# Phosphatidylcholine and phosphatidylethanolamine species in human MDA-MB-231 breast cancer cells after 6 h of RSL3 versus DMSO

Human MDA-MB-231 triple-negative breast cancer cells were treated for 6 hours with the GPX4 inhibitor RSL3 at 10 µM or with DMSO vehicle. Their phosphatidylcholine (PC) and phosphatidylethanolamine (PE) molecular species were then measured by targeted LC-MS/MS. GPX4 normally detoxifies phospholipid hydroperoxides, so blocking it allows peroxidation of polyunsaturated fatty acyl chains and ferroptotic cell death. Each species is expressed as its share of the total signal within its phospholipid class.

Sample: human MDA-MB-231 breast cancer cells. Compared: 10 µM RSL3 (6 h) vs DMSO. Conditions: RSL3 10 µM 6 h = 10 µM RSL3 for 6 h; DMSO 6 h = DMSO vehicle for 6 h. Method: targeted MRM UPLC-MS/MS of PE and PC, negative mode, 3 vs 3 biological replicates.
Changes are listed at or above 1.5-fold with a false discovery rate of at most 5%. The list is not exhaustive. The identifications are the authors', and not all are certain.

Of 47 compounds tested, none was higher and 1 lower in “RSL3 10 µM 6 h” than in “DMSO 6 h”.

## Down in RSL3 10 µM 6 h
- PC 16:0_22:6 | 1.5x

One species passes the test: PC 16:0_22:6, which carries docosahexaenoic acid, falls as a share of total PC. Polyunsaturated chains like this are the substrates of the lipid peroxidation that drives ferroptosis. Because values are proportions within each class, a fall means a relative change in composition and not necessarily a loss of absolute amount.